**CTHT_0063350 – Acyl-CoA dehydrogenase-like protein in Chaetomium thermophilum**

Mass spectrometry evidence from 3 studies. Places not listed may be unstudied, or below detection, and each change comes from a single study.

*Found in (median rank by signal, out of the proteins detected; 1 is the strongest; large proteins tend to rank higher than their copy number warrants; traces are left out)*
mycelium	rank 820 of 3700 (1 study)
cultured cells	rank 2600 of 5000 (1 study)

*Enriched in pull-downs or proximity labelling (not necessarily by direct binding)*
ribosome-pellet fraction of anti-FLAG pull-downs from Chaetomium thermophilum membranes | SND3-TwinStrep/CCDC47-FLAG pull-down vs wild-type control pull-down, both in the ribosome-pellet fraction | quantified only in SND3/CCDC47 pellet (n=4)